== Danio rerio zgc:110843 Uncharacterized protein LOC541492 ==

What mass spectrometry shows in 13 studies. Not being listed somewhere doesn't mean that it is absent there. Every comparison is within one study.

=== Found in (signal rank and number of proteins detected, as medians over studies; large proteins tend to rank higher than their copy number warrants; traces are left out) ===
- ventricle [rank 400 of 5000 (1 study)]
- atrium [rank 540 of 5300 (1 study)]
- liver [rank 470 of 3000 (2 studies, 460 to 480)]
- heart [rank 340 of 1200 (1 study)]
- larval trunk [rank 770 of 5700 (1 study)]
- eye [rank 800 of 2700 (1 study)]
- embryo [rank 2000 of 5700 (2 studies, 960 to 3000)]
- endothelial cells [rank 1400 of 2000 (1 study)]
- larva [rank 3000 of 6000 (1 study)]
- sperm [rank 3000 of 4700 (1 study)]

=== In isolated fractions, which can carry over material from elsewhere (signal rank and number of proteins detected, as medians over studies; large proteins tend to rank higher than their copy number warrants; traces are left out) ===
- skeletal muscle, mitochondria [rank 78 of 1100 (1 study)]

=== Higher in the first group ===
- day 14 (stationary phase) vs day 8 (exponential phase) [zebrafish PAC2 embryonic cell line cultured cells]: 3.9x (n=4)
- day 28 (late stationary phase) vs day 4 (early exponential phase) [zebrafish PAC2 embryonic cell line cultured cells]: 3.6x (n=3)
- day 18 (early stationary phase) vs day 7 (mid-exponential phase) [zebrafish PAC2 embryonic cell line cultured cells]: 4.4x (n=3)